scd1 Rho guanine nucleotide exchange factor scd1, Schizosaccharomyces pombe

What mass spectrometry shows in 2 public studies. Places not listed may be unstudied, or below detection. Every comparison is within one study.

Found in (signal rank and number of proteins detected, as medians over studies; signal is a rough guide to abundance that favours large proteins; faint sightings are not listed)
  cultured cells | #2400 of 3600 (1 study)

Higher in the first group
  phosphate-free medium for 8 h vs before starvation [Schizosaccharomyces pombe whole-cell lysates]: 1.5×
  phosphate-free medium for 12 h vs before starvation [Schizosaccharomyces pombe whole-cell lysates]: 1.6×
  phosphate-free medium for 24 h vs before starvation [Schizosaccharomyces pombe whole-cell lysates]: 1.4×